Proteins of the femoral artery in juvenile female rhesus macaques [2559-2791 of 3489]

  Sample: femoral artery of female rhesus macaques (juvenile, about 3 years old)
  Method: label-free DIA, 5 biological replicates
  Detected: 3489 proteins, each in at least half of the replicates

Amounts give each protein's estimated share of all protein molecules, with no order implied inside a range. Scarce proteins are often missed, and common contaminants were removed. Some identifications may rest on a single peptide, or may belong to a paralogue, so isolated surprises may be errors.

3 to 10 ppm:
A0A0A0MQ66; A0A1D5Q2D7; A0A1D5Q3N4; A0A1D5Q5D5; A0A1D5Q622; A0A1D5Q8U3; A0A1D5QB34; A0A1D5QFV6; A0A1D5QHF6; A0A1D5QHI0; A0A1D5QLZ8; A0A1D5QMG6 (Ig-like domain-containing protein); A0A1D5QSP8; A0A1D5QV07; A0A1D5QV47; A0A1D5QVV4; A0A1D5QWD2; A0A1D5QX04; A0A1D5QZM5; A0A1D5R3Z0; A0A1D5R436; A0A1D5R6B2; A0A1D5R6F9; A0A1D5RAJ7; A0A1D5RAY5; A0A1D5RAZ0; A0A1D5RFU2; A0A1D5RGN3.
A0A1D5RGV4; A0A1D5RHR8; A0A1D5RIY4; A0A1D5RK01; A0A1D5RL41; AASS (Alpha-aminoadipic semialdehyde synthase, mitochondrial) [H9FNH6]; ACAA1 (Acetyl-CoA acyltransferase 1) [F6VRL3]; ACSS1 (Acetyl-coenzyme A synthetase) [H9ZEF6]; ADD2 (Adducin 2) [F7CGX1]; AFAP1L2 (Actin filament-associated protein 1-like 2) [A0A1D5RGB8]; AMPD2 (AMP deaminase) [F6VKG7]; ANKS1A (Ankyrin repeat and SAM domain-containing protein 1A) [A0A1D5QT67]; ANO6 (Anoctamin) [F7GVV8]; AP3M1 (AP-3 complex subunit mu-1) [A0A1D5QZK2]; APEX1 (DNA repair nuclease/redox regulator APEX1) [F7GIK6]; ARFIP1 (ADP ribosylation factor interacting protein 1) [F6X0M2]; ARHGEF7 (Rho guanine nucleotide exchange factor 7) [F7HJW1]; ARMC8 (Armadillo repeat-containing protein 8) [A0A1D5Q324]; ASL (Argininosuccinate lyase) [A0A1D5Q428]; ATE1 (Arginyl-tRNA--protein transferase 1) [F7E865]; ATG3 (Ubiquitin-like-conjugating enzyme ATG3) [F7D7B0]; ATP1B1 (Sodium/potassium-transporting ATPase subunit beta) [F7GY84]; BCL2L13 (BCL2 like 13) [A0A1D5Q3M3]; BOLA2 (BolA-like protein 2) [H9F2J9]; BPHL (Biphenyl hydrolase like) [F6THD9]; C4B (Complement C4-B preproprotein) [H9YW54]; CAPS (Calcyphosin) [F7HI93]; CARM1 (Histone-arginine methyltransferase CARM1) [F7FM60].
CARS2 (Probable cysteine--tRNA ligase, mitochondrial) [H9F349]; CCAR2 (Cell cycle and apoptosis regulator 2) [F6RJW4]; CCDC22 (Coiled-coil domain-containing protein 22) [F7FCZ3]; CD14 (Monocyte differentiation antigen CD14) [B3Y6B8]; CD2AP (CD2 associated protein) [F7ELX5]; CD34 (CD34 molecule) [A0A1D5Q097]; CD38 (ADP-ribosyl cyclase/cyclic ADP-ribose hydrolase 1) [F6QEE7]; CDC42BPB (Serine/threonine-protein kinase MRCK beta) [H9EPJ0]; CES1 (Carboxylic ester hydrolase) [I2CTV6]; CHMP4A (Transmembrane 9 superfamily member) [F7EHH2]; CHP1 (Calcineurin like EF-hand protein 1) [A0A1D5R6I4]; CHPT1 (Cholinephosphotransferase 1) [H9EVL8]; CKAP4 (Cytoskeleton-associated protein 4) [I0FNS0]; CLINT1 (Clathrin interactor 1) [F7B3Z0]; CLYBL (Citramalyl-CoA lyase, mitochondrial) [F7ETT5]; CNP (2',3'-cyclic-nucleotide 3'-phosphodiesterase) [A0A1D5R6V1]; COASY (Bifunctional coenzyme A synthase) [F6YL76]; COL28A1 (Collagen alpha-1(XXVIII) chain) [A0A1D5R744]; COMP (Cartilage oligomeric matrix protein) [F7H6X3]; COPS5 (COP9 signalosome complex subunit 5) [F7H142]; COQ8A (Atypical kinase COQ8A, mitochondrial) [F7F8M4]; CRIM1 (Cysteine-rich motor neuron 1 protein) [A0A1D5R699]; CRTAP (Cartilage-associated protein) [F7DE29]; CTPS2 (CTP synthase) [G7NSB3]; CYP20A1 (Cytochrome P450 family 20 subfamily A member 1) [F6VHS1]; DAAM1 (Disheveled-associated activator of morphogenesis 1) [F7GYE9]; DCTN4 (Dynactin subunit 4) [F7AQ61]; DDX19A (RNA helicase) [F6RXY4].
DHRS11 (Dehydrogenase/reductase SDR family member 11) [F6Y1E5]; DIP2A (Disco interacting A) [F7API0]; DNAJA1 (DnaJ homolog subfamily A member 1) [F7C2X2]; DTD2 (D-aminoacyl-tRNA deacylase 2) [F6VY10]; ECPAS (Proteasome adapter and scaffold protein ECM29) [A0A1D5Q5T6]; EFHD2 (EF-hand domain family member D2) [F6UUX9]; EGK_03126 (Tubulin--tyrosine ligase-like protein 12 SET-like domain-containing protein) [G7N448]; EGK_04242 (Serine/threonine-protein kinase TAO3) [G7N5S1]; EGK_05571 (U5 small nuclear ribonucleoprotein 200 kDa helicase) [G7NAN3]; EGK_06982 (NLR family member X1) [G7NCK0]; EGK_07544 (Reversion-inducing cysteine-rich protein with Kazal motifs) [G7NFB2]; EGK_08185 (Netrin-1) [G7NIQ8]; EGK_11933 (Carboxylic ester hydrolase) [G7MJD2]; EGK_12869 (GTP-binding protein REM 2) [G7NQ37]; EGK_14326 (Retinoic acid receptor responder protein 2) [G7MNA0]; EGK_16711 (Aminopeptidase) [G7MVG9]; EGK_18505 (Serpin domain-containing protein) [G7MW29]; EGK_20902 (Cohesin subunit SA) [G7NRC5]; EIF1B (Eukaryotic Translation initiation factor 1B) [A0A1D5R466]; EMILIN2 (EMILIN-2) [F6UKQ5]; EML4 (Echinoderm microtubule-associated protein-like 4) [A0A1D5QMN8]; ENOPH1 (Enolase-phosphatase E1) [G7MSX5]; ENPP4 (Bis(5'-adenosyl)-triphosphatase ENPP4) [F7GTS7]; EPB41L1 (Erythrocyte membrane protein band 4.1 like 1) [A0A1D5QHX2]; EPB41L3 (Erythrocyte membrane protein band 4.1 like 3) [A0A1D5Q5C5]; F6RGJ2; F6RTW5; F6T360.
F6U8Z4; F6VB85; F6Y5F5; F7BPT8; F7CZ30; F7GVL8; F7GWG0; F7H6N9; F7HET5; F7HI13; F7HIR8; F7HRI3; FAF2 (FAS-associated factor 2) [A0A1D5QU10]; FCHO2 (F-BAR domain only protein 2) [F6Q426]; G7MIC8; GALT (Galactose-1-phosphate uridylyltransferase) [F7HA02]; GBP6 (Guanylate binding protein family member 6) [F6TR70]; GGA3 (Golgi associated, gamma adaptin ear containing, ARF binding protein 3) [A0A1D5QCA3]; GMPR (GMP reductase) [G7MQS5]; GRPEL1 (GrpE protein homolog) [F6PNE3]; GUCY1A1 (Guanylate cyclase soluble subunit alpha-1) [G7MS69]; H9FPF5; IFI16 (Interferon gamma inducible protein 16) [F7HER7]; INPP4B (phosphatidylinositol-3,4-bisphosphate 4-phosphatase) [F6SGG6]; ITGB3 (Integrin beta) [F7FG54]; KIF13B (Kinesin family member 13B) [A0A1D5Q689]; KTN1 (Kinectin 1) [A0A1D5R8F5]; LARS1 (Leucine--tRNA ligase, cytoplasmic) [F6VKE8].
LCLAT1 (Lysocardiolipin acyltransferase 1) [F6QWR0]; LEMD3 (Inner nuclear membrane protein Man1) [H9FS87]; LETM1 (Mitochondrial proton/calcium exchanger protein) [A0A1D5QZE9]; LRCH1 (Leucine rich repeats and calponin homology domain containing 1) [F7GUK0]; LRRC40 (Leucine-rich repeat-containing protein 40) [F6T4T3]; MACF1 (Microtubule actin crosslinking factor 1) [A0A1D5QD28]; Mamu-DRA1 (MHC class II antigen) [B3KYU0]; MAN2A1 (Alpha-mannosidase) [F7EHM7]; MAP1LC3A (Microtubule associated protein 1 light chain 3 alpha) [A0A1D5QDJ4]; MATN2 (Matrilin-2) [A0A1D5QN19]; MBL2 (Mannose-binding protein C) [A0A1D5R122]; MCCC1 (Methylcrotonoyl-CoA carboxylase subunit alpha, mitochondrial) [A0A1D5QSG3]; MECR (Enoyl-[acyl-carrier-protein] reductase, mitochondrial) [F6RDJ9]; MICAL2 (F-actin monooxygenase) [F6XVR6]; MIEN1 (Migration and invasion enhancer 1) [F7D6V1]; MRPS23 (Small ribosomal subunit protein mS23) [F7FWQ8]; MTDH (Metadherin) [A0A1D5QDU1]; MTMR6 (Myotubularin related protein 6) [F6XZI9]; MUCL1 (Mucin-like 1) [A0A0E4FJP8]; MYCBP (MYC binding protein) [A0A1D5QVN5]; NAA15 (N-alpha-acetyltransferase 15, NatA auxiliary subunit) [F7EDH4]; NDUFV3 (NADH:ubiquinone oxidoreductase subunit V3) [F7G588]; NEDD4 (E3 ubiquitin-protein ligase) [F7HIT1]; NEFL (Neurofilament light polypeptide) [F7ED68]; NIBAN2 (Protein Niban 2) [F6RB06]; NIF3L1 (NIF3-like protein 1) [F7B590]; NUP43 (Nucleoporin 43) [F6WYI5]; OGT (UDP-N-acetylglucosamine--peptide N-acetylglucosaminyltransferase 110 kDa subunit) [F6VUZ2].
OTUD6B (ubiquitinyl hydrolase 1) [F6Q6G3]; OXR1 (Oxidation resistance protein 1) [F7DKP2]; PDZD11 (PDZ domain-containing protein 11) [G7NRU3]; PFKFB2 (6-phosphofructo-2-kinase/fructose-2,6-bisphosphatase 2) [F6XIF5]; PIR (Pirin) [F6S6S2]; PLCL1 (Phosphoinositide phospholipase C) [H9ERR5]; PLD3 (5'-3' exonuclease PLD3) [F6W2K4]; PLEK (Pleckstrin) [F7HM67]; PNPO (Pyridoxine-5'-phosphate oxidase) [A0A1D5Q928]; PPFIA1 (PTPRF interacting protein alpha 1) [A0A1D5Q833]; PPP4C (Serine/threonine-protein phosphatase) [F6SRT0]; PRCP (Lysosomal Pro-X carboxypeptidase) [A0A1D5QEN9]; PRPF8 (Pre-mRNA-processing-splicing factor 8) [G7NHM1]; PRPH (Vimentin) [F7GW66]; PSMB9 (Proteasome subunit beta) [F6UNF6]; PTGR2 (Prostaglandin reductase 2) [A0A1D5QJB2]; PXDC1 (PX domain containing 1) [F7GLN0]; QKI (KH domain-containing RNA-binding protein QKI) [I2CYY5]; RAB32 (Ras-related protein Rab) [F7H6R5]; RABEP1 (Rab GTPase-binding effector protein 1) [A0A1D5R8Y3]; RABGGTA (Geranylgeranyl transferase type-2 subunit alpha) [F7FK93]; RAD21 (RAD21 cohesin complex component) [F6UCA9]; RGN (Regucalcin) [F7CQV0]; RMDN1 (Regulator of microtubule dynamics protein 1) [A0A1D5RC37]; RPIA (Ribose-5-phosphate isomerase) [F7H8C8]; RPS6KA3 (Ribosomal protein S6 kinase) [A0A1D5QWW8]; RRP9 (U3 small nucleolar RNA-interacting protein 2) [F6PY48]; RSL1D1 (Ribosomal L1 domain-containing protein 1) [A0A1D5QK61].
SART3 (Spliceosome associated factor 3, U4/U6 recycling protein) [A0A1D5QID9]; SCARA5 (Scavenger receptor class A member 5) [G7N0S4]; SEPHS1 (Selenide, water dikinase 1) [H9Z6J2]; SKIC8 (Superkiller complex protein 8) [A0A1D5Q206]; SLC12A7 (Solute carrier family 12 member 7) [A0A1D5QBE7]; SLC16A1 (Monocarboxylate transporter 1) [F7HQX2]; SMOC2 (SPARC related modular calcium binding 2) [F7GJR0]; SPECC1 (Sperm antigen with calponin homology and coiled-coil domains 1) [F6YFR0]; SRSF4 (Serine and arginine rich splicing factor 4) [A0A1D5RAN2]; SSC5D (Soluble scavenger receptor cysteine-rich domain-containing protein SSC5D) [A0A1D5RG52]; STAM2 (Signal transducing adaptor molecule 2) [F7B1Q8]; STAT6 (Signal transducer and activator of transcription) [G7N7E9]; STK38 (non-specific serine/threonine protein kinase) [F7D1P8]; STK39 (non-specific serine/threonine protein kinase) [A0A1D5QYW9]; STRN (Striatin) [F6YB73]; SUPT16H (FACT complex subunit) [G7MWS8]; TACC1 (Transforming acidic coiled-coil containing protein 1) [F6QPV2]; TBC1D24 (N-acetylglucosamine-6-phosphate deacetylase) [F6TFR5]; TCERG1 (Transcription elongation regulator 1) [A0A1D5Q9H3]; TIMP2 (Metalloproteinase inhibitor 2) [F7GDZ7]; TJP2 (Tight junction protein 2) [A0A1D5Q924]; TM9SF2 (Transmembrane 9 superfamily member) [G7NJJ2]; TOP2B (DNA topoisomerase 2) [A0A1D5R7M0]; TRIOBP (TRIO and F-actin binding protein) [A0A1D5Q6M8]; TRNT1 (CCA tRNA nucleotidyltransferase 1, mitochondrial) [F7DSQ6]; TTC1 (Tetratricopeptide repeat protein 1) [A0A1D5QJN7]; UAP1 (UDP-N-acetylhexosamine pyrophosphorylase) [F7CXU2]; UBE2O ((E3-independent) E2 ubiquitin-conjugating enzyme) [F7D5M6].
UBQLN4 (Ubiquilin-4) [F6R260]; UBR4 (Ubiquitin protein ligase E3 component n-recognin 4) [F7H1W6]; UMPS (Uridine 5'-monophosphate synthase) [F7H6L5]; VAC14 (Protein VAC14 homolog) [F6RXT2]; VPS26B (VPS26, retromer complex component B) [A0A1D5Q748]; VPS28 (Vacuolar protein sorting-associated protein 28 homolog) [F7BEJ5]; WARS2 (Tryptophan--tRNA ligase, mitochondrial) [G7MG05]; WDR13 (WD repeat-containing protein 13) [F6S8M5]; WDR83OS (Alpha-mannosidase) [A0A1D5Q6A5].